Phosphoserine phosphatase (CELE_Y62E10A.13), Caenorhabditis elegans

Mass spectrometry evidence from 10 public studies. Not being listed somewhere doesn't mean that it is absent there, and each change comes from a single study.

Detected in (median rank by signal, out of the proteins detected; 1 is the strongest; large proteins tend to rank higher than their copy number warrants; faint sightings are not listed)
- larva	no. 1500 of 3300 (1 study)
- whole organism	no. 1900 of 5300 (1 study)
- young adult	no. 3200 of 5400 (1 study)
- whole body	no. 3200 of 5100 (2 studies, 2900 to 3500)
- whole animal	no. 3600 of 6000 (1 study)

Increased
- L3 larvae (exiting dauer) vs dauer larvae [whole daf-2(e1370) mutant Caenorhabditis elegans larvae]: 12x (n=3)
- ufd-3 mutant vs wild type [whole Caenorhabditis elegans worms]: 1.6x (n=3)

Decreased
- UV-B (60 mJ/cm2, 6 h) vs mock treatment [whole L1 larvae of Caenorhabditis elegans (wild type N2)]: 4.6x (n=5)
- UV-B (60 mJ/cm2, 6 h) vs mock treatment [whole L1 larvae of Caenorhabditis elegans lin-52(n771) mutants]: 4x (n=5)
- day 15 vs day 1 of adulthood, wild type [whole adult C. elegans worms]: 4.6x (n=4)
- adult day 12 vs adult day 2, both control RNAi [whole adult Caenorhabditis elegans worms fed E. coli HT115]: 2.6x (n=5)
- cisplatin (300 ug/ml, 6 h) vs untreated, in sek-1 mutants [1-day-old adult Caenorhabditis elegans sek-1 mutant worms]: 2x (n=4)

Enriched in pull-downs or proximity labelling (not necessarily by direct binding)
- DAF-16::TurboID pull-down vs control line pull-down, wild-type background [streptavidin pull-downs of biotinylated proteins from whole Caenorhabditis elegans animals]: quantified only in DAF-16 wild type (n=3)
- TurboID::NPP-14 pull-down vs TurboID::PIE-1 3'UTR control [TurboID proximity-labelling pull-downs from adult Caenorhabditis elegans]: 2.2x (n=3)